== rplY, Large ribosomal subunit protein bL25 in Bordetella pertussis [Q7VUH2] ==

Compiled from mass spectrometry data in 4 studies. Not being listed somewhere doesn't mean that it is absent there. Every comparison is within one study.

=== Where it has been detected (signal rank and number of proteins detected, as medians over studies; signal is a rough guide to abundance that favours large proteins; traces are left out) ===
cultured cells: no. 250 of 1500 (4 studies, 93 to 530)

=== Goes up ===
hfq deletion vs wild type, both in iron-replete medium, in Bordetella pertussis Tohama I cultured in Steiner-Scholte medium: 1.7-fold (n=4)
iron-depleted vs iron-replete medium, wild type, in Bordetella pertussis Tohama I cultured in Steiner-Scholte medium: 2.2-fold (n=4)
iron-depleted vs iron-replete medium, hfq mutant, in Bordetella pertussis Tohama I cultured in Steiner-Scholte medium: 1.6-fold (n=4)